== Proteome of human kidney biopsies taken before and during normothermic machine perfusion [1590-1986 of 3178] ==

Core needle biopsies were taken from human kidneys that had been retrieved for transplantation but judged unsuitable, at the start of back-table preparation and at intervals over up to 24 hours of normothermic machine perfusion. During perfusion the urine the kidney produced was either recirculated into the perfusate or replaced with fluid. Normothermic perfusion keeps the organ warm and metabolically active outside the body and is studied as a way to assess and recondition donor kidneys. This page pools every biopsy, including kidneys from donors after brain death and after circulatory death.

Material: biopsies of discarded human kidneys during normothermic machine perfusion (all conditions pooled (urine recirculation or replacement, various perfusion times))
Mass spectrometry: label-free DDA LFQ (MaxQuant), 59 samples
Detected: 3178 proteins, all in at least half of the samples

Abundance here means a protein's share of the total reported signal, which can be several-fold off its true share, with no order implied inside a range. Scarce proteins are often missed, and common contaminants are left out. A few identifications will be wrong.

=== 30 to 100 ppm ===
symbol,accession,description
ALDH1A2,O94788,Retinal dehydrogenase 2
ARMT1,Q9H993,Damage-control phosphatase ARMT1
ATAD1,Q8NBU5,Outer mitochondrial transmembrane helix translocase
CDH2,P19022,Cadherin-2
CDHR2,Q9BYE9,Cadherin-related family member 2
DBN1,Q16643,Drebrin
DYNC1LI1,Q9Y6G9,Cytoplasmic dynein 1 light intermediate chain 1
GMPPA,Q96IJ6,Mannose-1-phosphate guanylyltransferase regulatory subunit alpha
HARS1,P12081,"Histidine--tRNA ligase, cytoplasmic"
MATN2,O00339,Matrilin-2
MMAA,Q8IVH4,"Methylmalonic aciduria type A protein, mitochondrial"
MVK,Q03426,Mevalonate kinase
MYG1,Q9HB07,MYG1 exonuclease
NARS2,Q96I59,Asparaginyl-tRNA synthetase
NDUFA3,O95167,NADH dehydrogenase [ubiquinone] 1 alpha subcomplex subunit 3
NUDT21,O43809,Cleavage and polyadenylation specificity factor subunit 5
PALM2AKAP2,Q9Y2D5,PALM2-AKAP2 fusion protein
POLDIP2,Q9Y2S7,Polymerase delta-interacting protein 2
PSMD8,P48556,26S proteasome non-ATPase regulatory subunit 8
RAB6B,Q9NRW1,Ras-related protein Rab-6B
RPS21,P63220,Small ribosomal subunit protein eS21
SARNP,P82979,SAP domain-containing ribonucleoprotein
SEC11A,P67812,Signal peptidase complex catalytic subunit SEC11A
SEC23A,Q15436,Protein transport protein Sec23A
SLC22A8,Q8TCC7,Organic anion transporter 3
SLC25A10,Q9UBX3,Mitochondrial dicarboxylate carrier
UPB1,Q9UBR1,Beta-ureidopropionase

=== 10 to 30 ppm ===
gene,accession,protein
AARS2,Q5JTZ9,"Alanine--tRNA ligase, mitochondrial"
ABCB7,O75027,"Iron-sulfur clusters transporter ABCB7, mitochondrial"
ACAD10,Q6JQN1,Acyl-CoA dehydrogenase family member 10
ACBD3,Q9H3P7,Golgi resident protein GCP60
ACP2,P11117,Lysosomal acid phosphatase
ACSL3,O95573,Fatty acid CoA ligase Acsl3
ADH1C,P00326,Alcohol dehydrogenase 1C
ADHFE1,Q8IWW8,"Hydroxyacid-oxoacid transhydrogenase, mitochondrial"
ADSL,P30566,Adenylosuccinate lyase
AGTRAP,Q6RW13,Type-1 angiotensin II receptor-associated protein
AIF1L,Q9BQI0,Allograft inflammatory factor 1-like
ALYREF,Q86V81,THO complex subunit 4
AMT,P48728,"Aminomethyltransferase, mitochondrial"
ANO6,Q4KMQ2,Anoctamin-6
ANXA13,P27216,Annexin A13
AP1S1,P61966,AP-1 complex subunit sigma-1A
AP3M1,Q9Y2T2,AP-3 complex subunit mu-1
APOA4,P06727,Apolipoprotein A-IV
ARF5,P84085,ADP-ribosylation factor 5
ARFGAP3,Q9NP61,ADP-ribosylation factor GTPase-activating protein 3
ARL2,P36404,ADP-ribosylation factor-like protein 2
ARMC10,Q8N2F6,Armadillo repeat-containing protein 10
ARPC1A,Q92747,Actin-related protein 2/3 complex subunit 1A
ARSB,P15848,Arylsulfatase B
ASPH,Q12797,Aspartyl/asparaginyl beta-hydroxylase
ATP1B3,P54709,Sodium/potassium-transporting ATPase subunit beta-3
ATP5PF,P18859,"ATP synthase peripheral stalk subunit F6, mitochondrial"
ATPAF2,Q8N5M1,ATP synthase mitochondrial F1 complex assembly factor 2
B4DLN1,B4DLN1,Mitochondrial dicarboxylate carrier
BAG3,O95817,BAG family molecular chaperone regulator 3
BAG6,P46379,Large proline-rich protein BAG6
BANF1,O75531,Barrier-to-autointegration factor
BAX,Q07812,Apoptosis regulator BAX
BCL2L2/PABPN1,Q92843,Bcl-2-like protein 2
BCS1L,Q9Y276,Mitochondrial chaperone BCS1
BSND,Q8WZ55,Barttin
BTF3,P20290,Transcription factor BTF3
BUB3,O43684,Mitotic checkpoint protein BUB3
C6,P13671,Complement component C6
C8G,P07360,Complement component C8 gamma chain
CADM1,Q9BY67,Cell adhesion molecule 1
CAPRIN1,Q14444,Caprin-1
CARS2,Q9HA77,"Probable cysteine--tRNA ligase, mitochondrial"
CAVIN2,O95810,Caveolae-associated protein 2
CAVIN3,Q969G5,Caveolae-associated protein 3
CBX3,Q13185,Chromobox protein homolog 3
CCAR2,Q8N163,Cell cycle and apoptosis regulator protein 2
CCDC22,O60826,Coiled-coil domain-containing protein 22
CCDC47,Q96A33,PAT complex subunit CCDC47
CCS,O14618,Copper chaperone for superoxide dismutase
CD14,P08571,Monocyte differentiation antigen CD14
CD151,P48509,CD151 antigen
CD34,P28906,Hematopoietic progenitor cell antigen CD34
CD63,P08962,CD63 antigen
CFH,P08603,Complement factor H
CFI,P05156,Complement factor I
CHID1,Q9BWS9,Chitinase domain-containing protein 1
CHMP2A,O43633,Charged multivesicular body protein 2a
CHMP4B,Q9H444,Charged multivesicular body protein 4b
CKMT1A,P12532,"Creatine kinase U-type, mitochondrial"
CKMT2,P17540,"Creatine kinase S-type, mitochondrial"
CLINT1,Q14677,Clathrin interactor 1
CLMN,Q96JQ2,Calmin
CLPTM1,O96005,Putative lipid scramblase CLPTM1
CLTRN,Q9HBJ8,Collectrin
CLUH,O75153,Clustered mitochondria protein homolog
CMAS,Q8NFW8,N-acylneuraminate cytidylyltransferase
COBLL1,Q53SF7,Cordon-bleu protein-like 1
COPS7A,Q9UBW8,COP9 signalosome complex subunit 7a
COQ5,Q5HYK3,"2-methoxy-6-polyprenyl-1,4-benzoquinol methylase, mitochondrial"
CPM,P14384,Carboxypeptidase M
CRK,P46108,Adapter molecule crk
CRKL,P46109,Crk-like protein
CTBP1,Q13363,C-terminal-binding protein 1
CTSL,P07711,Procathepsin L
CTSS,P25774,Cathepsin S
CUL3,Q13618,Cullin-3
CYFIP1,Q7L576,Cytoplasmic FMR1-interacting protein 1
CYP20A1,Q6UW02,Cytochrome P450 20A1
CYP4A11/CYP4A22,Q02928,Cytochrome P450 4A11
CYRIB,Q9NUQ9,CYFIP-related Rac1 interactor B
CYSTM1,Q9H1C7,Cysteine-rich and transmembrane domain-containing protein 1
DAG1,Q14118,Dystroglycan 1
DAP3,P51398,Small ribosomal subunit protein mS29
DAZAP1,Q96EP5,DAZ-associated protein 1
DCPS,Q96C86,m7GpppX diphosphatase
DCTN4,Q9UJW0,Dynactin subunit 4
DDI2,Q5TDH0,Protein DDI1 homolog 2
DDRGK1,Q96HY6,DDRGK domain-containing protein 1
DDX3X,O00571,ATP-dependent RNA helicase DDX3X
DHODH,Q02127,"Dihydroorotate dehydrogenase (quinone), mitochondrial"
DHRS1,Q96LJ7,Dehydrogenase/reductase SDR family member 1
DHRS7B,Q6IAN0,Dehydrogenase/reductase SDR family member 7B
DNAJA2,O60884,DnaJ homolog subfamily A member 2
DNAJC8,O75937,DnaJ homolog subfamily C member 8
DPM1,O60762,Dolichol-phosphate mannosyltransferase subunit 1
DUSP3,P51452,Dual specificity protein phosphatase 3
DYNC1LI2,O43237,Cytoplasmic dynein 1 light intermediate chain 2
DYNLL2,Q96FJ2,"Dynein light chain 2, cytoplasmic"
DYNLRB1/DYNLRB2,Q9NP97,Dynein light chain roadblock-type 1
DYSF,O75923,Dysferlin
EBP,Q15125,"3-beta-hydroxysteroid-Delta(8),Delta(7)-isomerase"
EEF1E1,O43324,Eukaryotic translation elongation factor 1 epsilon-1
EHD3,Q9NZN3,EH domain-containing protein 3
EIF1AX/EIF1AY,P47813,"Eukaryotic translation initiation factor 1A, X-chromosomal"
EIF3D,O15371,Eukaryotic translation initiation factor 3 subunit D
EIF3G,O75821,Eukaryotic translation initiation factor 3 subunit G
EIF3H,O15372,Eukaryotic translation initiation factor 3 subunit H
EIF3K,Q9UBQ5,Eukaryotic translation initiation factor 3 subunit K
EIF4B,P23588,Eukaryotic translation initiation factor 4B
EIF5,P55010,Eukaryotic translation initiation factor 5
ELOB,Q15370,Elongin-B
ELOC,Q15369,Elongin-C
EMCN,Q9ULC0,Endomucin
ENOPH1,Q9UHY7,Enolase-phosphatase E1
ENPP1,P22413,Ectonucleotide pyrophosphatase/phosphodiesterase family member 1
ENPP6,Q6UWR7,Glycerophosphocholine cholinephosphodiesterase ENPP6
EPS15L1,Q9UBC2,Epidermal growth factor receptor substrate 15-like 1
ESYT2,A0FGR8,Extended synaptotagmin-2
EWSR1,Q01844,RNA-binding protein EWS
FABP4,P15090,"Fatty acid-binding protein, adipocyte"
FABP5,Q01469,Fatty acid-binding protein 5
FAM3C,Q92520,Protein FAM3C
FAM98B,Q52LJ0,Protein FAM98B
FBL,P22087,rRNA 2'-O-methyltransferase fibrillarin
FBLIM1,Q8WUP2,Filamin-binding LIM protein 1
FBXO2,Q9UK22,F-box only protein 2
FKBP8,Q14318,Peptidyl-prolyl cis-trans isomerase FKBP8
FUNDC2,Q9BWH2,FUN14 domain-containing protein 2
GAK,O14976,Cyclin-G-associated kinase
GANAB,Q14697,Neutral alpha-glucosidase AB
GCA,P28676,Grancalcin
GCLC,P48506,Glutamate--cysteine ligase catalytic subunit
GCLM,P48507,Glutamate--cysteine ligase regulatory subunit
GHDC,Q8N2G8,GH3 domain-containing protein
GIPC2,Q8TF65,PDZ domain-containing protein GIPC2
GK2,Q14410,Glycerol kinase 2
GLRX3,O76003,Glutaredoxin-3
GLTP,Q9NZD2,Glycolipid transfer protein
GMFB,P60983,Glia maturation factor beta
GPRC5C,Q9NQ84,G-protein coupled receptor family C group 5 member C
GPS1,Q13098,COP9 signalosome complex subunit 1
GRAMD1B,Q3KR37,Protein Aster-B
GSTZ1,O43708,Maleylacetoacetate isomerase
GUSB,P08236,Beta-glucuronidase
GYG1,P46976,Glycogenin-1
H1-2,P16403,Histone H1.2
H1-4,P10412,Histone H1.4
HDHD5,Q9BXW7,Haloacid dehalogenase-like hydrolase domain-containing 5
HM13,Q8TCT9,Signal peptide peptidase
HMGB2,P26583,High mobility group protein B2
HNRNPH1,P31943,Heterogeneous nuclear ribonucleoprotein H
HNRNPUL1,Q9BUJ2,Heterogeneous nuclear ribonucleoprotein U-like protein 1
HPCAL1,P37235,Hippocalcin-like protein 1
HSP90AB2P,Q58FF8,Putative heat shock protein HSP 90-beta 2
HSPB6,O14558,Heat shock protein beta-6
IAH1,Q2TAA2,Isoamyl acetate-hydrolyzing esterase 1 homolog
IDE,P14735,Insulin-degrading enzyme
IDI1,Q13907,Isopentenyl-diphosphate Delta-isomerase 1
IGFBP7,Q16270,Insulin-like growth factor-binding protein 7
IGKV2-28/IGKV2-40/IGKV2D-28/…,A0A075B6P5,Immunoglobulin kappa variable 2-28
IGLL5/IGLC1,B9A064,Immunoglobulin lambda-like polypeptide 5
ITIH2,P19823,Inter-alpha-trypsin inhibitor heavy chain H2
ITIH5,Q86UX2,Inter-alpha-trypsin inhibitor heavy chain H5
JCHAIN,P01591,Immunoglobulin J chain
JUNB,P17275,Transcription factor JunB
KBTBD11,O94819,Kelch repeat and BTB domain-containing protein 11
KHDRBS1,Q07666,"KH domain-containing, RNA-binding, signal transduction-associated protein 1"
KRT7,P08729,"Keratin, type II cytoskeletal 7"
L1CAM,P32004,Neural cell adhesion molecule L1
LAD1,O00515,Ladinin-1
LARS2,Q15031,"Leucine--tRNA ligase, mitochondrial"
LBP,P18428,Lipopolysaccharide-binding protein
LMCD1,Q9NZU5,LIM and cysteine-rich domains protein 1
LNPEP,Q9UIQ6,Leucyl-cystinyl aminopeptidase
LSS,P48449,Lanosterol synthase
MAGOH/MAGOHB,P61326,Protein mago nashi homolog
MAGT1,Q9H0U3,Dolichyl-diphosphooligosaccharide--protein glycosyltransferase subunit MAGT1
MCTS1,Q9ULC4,Malignant T-cell-amplified sequence 1
ME3,Q16798,"NADP-dependent malic enzyme, mitochondrial"
MECP2,P51608,Methyl-CpG-binding protein 2
MFAP4,P55083,Microfibril-associated glycoprotein 4
MFN2,O95140,Mitofusin-2
MGST2,Q99735,Microsomal glutathione S-transferase 2
MICOS13,Q5XKP0,MICOS complex subunit MIC13
MIPEP,Q99797,Mitochondrial intermediate peptidase
MISP3,Q96FF7,Uncharacterized protein MISP3
MIX23,Q4VC31,Protein MIX23
MOB1A/MOB1B,Q9H8S9,MOB kinase activator 1A
MOGS,Q13724,Mannosyl-oligosaccharide glucosidase
MPDU1,O75352,Mannose-P-dolichol utilization defect 1 protein
MRI1,Q9BV20,Methylthioribose-1-phosphate isomerase
MRPL15,Q9P015,Large ribosomal subunit protein uL15m
MRPL39,Q9NYK5,Large ribosomal subunit protein mL39
MRPL44,Q9H9J2,Large ribosomal subunit protein mL44
MRPS22,P82650,Small ribosomal subunit protein mS22
MRPS23,Q9Y3D9,Small ribosomal subunit protein mS23
MRPS34,P82930,Small ribosomal subunit protein mS34
MT-ATP8,P03928,ATP synthase F(0) complex subunit 8
MT-ND2,P03891,NADH-ubiquinone oxidoreductase chain 2
MTPN,P58546,Myotrophin
MTTP,P55157,Microsomal triglyceride transfer protein large subunit
MYDGF,Q969H8,Myeloid-derived growth factor
MYO1D,O94832,Unconventional myosin-Id
MYO7B,Q6PIF6,Unconventional myosin-VIIb
NAGA,P17050,Alpha-N-acetylgalactosaminidase
NAPG,Q99747,Gamma-soluble NSF attachment protein
NFU1,Q9UMS0,"NFU1 iron-sulfur cluster scaffold homolog, mitochondrial"
NLN,Q9BYT8,"Neurolysin, mitochondrial"
NME3,Q13232,Nucleoside diphosphate kinase 3
NNMT,P40261,Nicotinamide N-methyltransferase
NPEPL1,Q8NDH3,Probable aminopeptidase NPEPL1
NPLOC4,Q8TAT6,Nuclear protein localization protein 4 homolog
NPTN,Q9Y639,Neuroplastin
NT5C,Q8TCD5,"5'(3')-deoxyribonucleotidase, cytosolic type"
NUDT19,A8MXV4,Acyl-coenzyme A diphosphatase NUDT19
NUP205,Q92621,Nuclear pore complex protein Nup205
NUP210,Q8TEM1,Nuclear pore membrane glycoprotein 210
PABPC4,Q13310,Polyadenylate-binding protein 4
PAPLN,O95428,Papilin
PARP4,Q9UKK3,Protein mono-ADP-ribosyltransferase PARP4
PCNT,O95613,Pericentrin
PDCD10,Q9BUL8,Programmed cell death protein 10
PDE12,Q6L8Q7,"2',5'-phosphodiesterase 12"
PDGFRB,P09619,Platelet-derived growth factor receptor beta
PDPR,Q8NCN5,"Pyruvate dehydrogenase phosphatase regulatory subunit, mitochondrial"
PEF1,Q9UBV8,Peflin
PFN2,P35080,Profilin-2
PHPT1,Q9NRX4,14 kDa phosphohistidine phosphatase
PIP4K2C,Q8TBX8,Phosphatidylinositol 5-phosphate 4-kinase type-2 gamma
PITHD1,Q9GZP4,PITH domain-containing protein 1
PITPNA,Q00169,Phosphatidylinositol transfer protein alpha isoform
PITPNB,P48739,Phosphatidylinositol transfer protein beta isoform
PLEKHA5,Q9HAU0,Pleckstrin homology domain-containing family A member 5
PLS3,P13797,Plastin-3
PML,P29590,Protein PML
PNPLA6,Q8IY17,Patatin-like phospholipase domain-containing protein 6
PNPT1,Q8TCS8,"Polyribonucleotide nucleotidyltransferase 1, mitochondrial"
POLR1C,O15160,DNA-directed RNA polymerases I and III subunit RPAC1
PPAT,Q06203,Amidophosphoribosyltransferase
PPCS,Q9HAB8,Phosphopantothenate--cysteine ligase
PPP5C,P53041,Serine/threonine-protein phosphatase 5
PREB,Q9HCU5,Guanine nucleotide-exchange factor SEC12
PRKAA1,Q13131,5'-AMP-activated protein kinase catalytic subunit alpha-1
PRKACA,P17612,cAMP-dependent protein kinase catalytic subunit alpha
PRKAR2B,P31323,cAMP-dependent protein kinase type II-beta regulatory subunit
PRKCA,P17252,Protein kinase C alpha type
PRKRA,O75569,Interferon-inducible double-stranded RNA-dependent protein kinase activator A
PRPS2,P11908,Ribose-phosphate pyrophosphokinase 2
PRPSAP2,O60256,Phosphoribosyl pyrophosphate synthase-associated protein 2
PRTN3,P24158,Myeloblastin
PSMB2,P49721,Proteasome subunit beta type-2
PTCD3,Q96EY7,Small ribosomal subunit protein mS39
PTGR3,Q8N4Q0,Prostaglandin reductase 3
PTMS,P20962,Parathymosin
PTPN23,Q9H3S7,Tyrosine-protein phosphatase non-receptor type 23
PUF60,Q9UHX1,Poly(U)-binding-splicing factor PUF60
PYGM,P11217,"Glycogen phosphorylase, muscle form"
RAB13,P51153,Ras-related protein Rab-13
RAB29,O14966,Ras-related protein Rab-7L1
RAB35,Q15286,Ras-related protein Rab-35
RAB5A,P20339,Ras-related protein Rab-5A
RAP2C,Q9Y3L5,Ras-related protein Rap-2c
RBBP4,Q09028,Histone-binding protein RBBP4
RBBP7,Q16576,Histone-binding protein RBBP7
RDH14,Q9HBH5,Retinol dehydrogenase 14
REEP6,Q96HR9,Receptor expression-enhancing protein 6
RER1,O15258,Protein RER1
REXO2,Q9Y3B8,"Oligoribonuclease, mitochondrial"
RGN,Q15493,Regucalcin
RHOG,P84095,Rho-related GTP-binding protein RhoG
RHOT1,Q8IXI2,Mitochondrial Rho GTPase 1
RHOT2,Q8IXI1,Mitochondrial Rho GTPase 2
RMDN1,Q96DB5,Regulator of microtubule dynamics protein 1
RMDN3,Q96TC7,Regulator of microtubule dynamics protein 3
RNASE2,P10153,Non-secretory ribonuclease
RPA1,P27694,Replication protein A 70 kDa DNA-binding subunit
RPL32,P62910,Large ribosomal subunit protein eL32
RPL35,P42766,Large ribosomal subunit protein uL29
RPS24,P62847,Small ribosomal subunit protein eS24
RRAGA/RRAGB,Q7L523,Ras-related GTP-binding protein A
RRAGC,Q9HB90,Ras-related GTP-binding protein C
RTN4IP1,Q8WWV3,"NAD(P)H oxidoreductase RTN4IP1, mitochondrial"
S100A13,Q99584,Protein S100-A13
SAT2,Q96F10,Thialysine N-epsilon-acetyltransferase
SCAMP3,O14828,Secretory carrier-associated membrane protein 3
SEC23B,Q15437,Protein transport protein Sec23B
SEC23IP,Q9Y6Y8,SEC23-interacting protein
SEPHS2,Q99611,"Selenide, water dikinase 2"
SF3A1,Q15459,Splicing factor 3A subunit 1
SFXN5,Q8TD22,Sideroflexin-5
SIRT3,Q9NTG7,"NAD-dependent protein deacetylase sirtuin-3, mitochondrial"
SKIC2,Q15477,Superkiller complex protein 2
SKIC8,Q9GZS3,Superkiller complex protein 8
SLC17A3,O00476,Sodium-dependent phosphate transport protein 4
SLC25A22,Q9H936,Mitochondrial glutamate carrier 1
SLC2A2,P11168,"Solute carrier family 2, facilitated glucose transporter member 2"
SLC2A5,P22732,"Solute carrier family 2, facilitated glucose transporter member 5"
SLC36A2,Q495M3,Proton-coupled amino acid transporter 2
SLC37A4,O43826,Glucose-6-phosphate exchanger SLC37A4
SLC44A1,Q8WWI5,Choline transporter-like protein 1
SMU1,Q2TAY7,WD40 repeat-containing protein SMU1
SNAP23,O00161,Synaptosomal-associated protein 23
SNRPA,P09012,U1 small nuclear ribonucleoprotein A
SNRPA1,P09661,U2 small nuclear ribonucleoprotein A'
SNRPD2,P62316,Small nuclear ribonucleoprotein Sm D2
SNRPE,P62304,Small nuclear ribonucleoprotein E
SNRPG/SNRPGP15,P62308,Small nuclear ribonucleoprotein G
SNU13,P55769,NHP2-like protein 1
SNX12,Q9UMY4,Sorting nexin-12
SNX17,Q15036,Sorting nexin-17
SNX9,Q9Y5X1,Sorting nexin-9
SORBS2,O94875,Sorbin and SH3 domain-containing protein 2
SORBS3,O60504,Vinexin
SQSTM1,Q13501,Sequestosome-1
SRP9,P49458,Signal recognition particle 9 kDa protein
STX3,Q13277,Syntaxin-3
SUGCT,Q9HAC7,Succinyl-CoA:glutarate CoA-transferase
SUGT1,Q9Y2Z0,Protein SGT1 homolog
SUN2,Q9UH99,SUN domain-containing protein 2
SYAP1,Q96A49,Synapse-associated protein 1
TBC1D13,Q9NVG8,TBC1 domain family member 13
TBC1D24,Q9ULP9,TBC1 domain family member 24
TBRG4,Q969Z0,FAST kinase domain-containing protein 4
TES,Q9UGI8,Testin
THNSL1,Q8IYQ7,Threonine synthase-like 1
THUMPD1,Q9NXG2,THUMP domain-containing protein 1
TIAL1,Q01085,Nucleolysin TIAR
TIMM13,Q9Y5L4,Mitochondrial import inner membrane translocase subunit Tim13
TJP1,Q07157,Tight junction protein 1
TJP2,Q9UDY2,Tight junction protein 2
TMEM256,Q8N2U0,Transmembrane protein 256
TMX4,Q9H1E5,Thioredoxin-related transmembrane protein 4
TNPO1,Q92973,Transportin-1
TOMM22,Q9NS69,Mitochondrial import receptor subunit TOM22 homolog
TPR,P12270,Nucleoprotein TPR
TPSAB1/TPSB2,Q15661,Tryptase alpha/beta-1
TRNT1,Q96Q11,"CCA tRNA nucleotidyltransferase 1, mitochondrial"
TSPO,P30536,Translocator protein
TTLL12,Q14166,Tubulin--tyrosine ligase-like protein 12
TUBB6,Q9BUF5,Tubulin beta-6 chain
TWF2,Q6IBS0,Twinfilin-2
U2AF2,P26368,Splicing factor U2AF 65 kDa subunit
UBA2,Q9UBT2,SUMO-activating enzyme subunit 2
UBE2I,P63279,SUMO-conjugating enzyme UBC9
UBE2K,P61086,Ubiquitin-conjugating enzyme E2 K
UBE2V1,Q13404,Ubiquitin-conjugating enzyme E2 variant 1
UBR4,Q5T4S7,E3 ubiquitin-protein ligase UBR4
UCHL3,P15374,Ubiquitin carboxyl-terminal hydrolase isozyme L3
UCHL5,Q9Y5K5,Ubiquitin carboxyl-terminal hydrolase isozyme L5
UFD1,Q92890,Ubiquitin recognition factor in ER-associated degradation protein 1
USP15,Q9Y4E8,Ubiquitin carboxyl-terminal hydrolase 15
USP24,Q9UPU5,Ubiquitin carboxyl-terminal hydrolase 24
USP49,Q70CQ1,Ubiquitin carboxyl-terminal hydrolase 49
USP7,Q93009,Ubiquitin carboxyl-terminal hydrolase 7
USP9X,Q93008,Ubiquitin carboxyl-terminal hydrolase 9X
VAMP3,Q15836,Vesicle-associated membrane protein 3
VAMP8,Q9BV40,Vesicle-associated membrane protein 8
VASP,P50552,Vasodilator-stimulated phosphoprotein
VBP1,P61758,Prefoldin subunit 3
VKORC1,Q9BQB6,Vitamin K epoxide reductase complex subunit 1
VPS13C,Q709C8,Intermembrane lipid transfer protein VPS13C
VPS36,Q86VN1,Vacuolar protein-sorting-associated protein 36
WASHC5,Q12768,WASH complex subunit 5
WDR11,Q9BZH6,WD repeat-containing protein 11
XPO7,Q9UIA9,Exportin-7
XRN2,Q9H0D6,5'-3' exoribonuclease 2
XYLB,O75191,Xylulose kinase
YBX1,P67809,Y-box-binding protein 1
ZMPSTE24,O75844,CAAX prenyl protease 1 homolog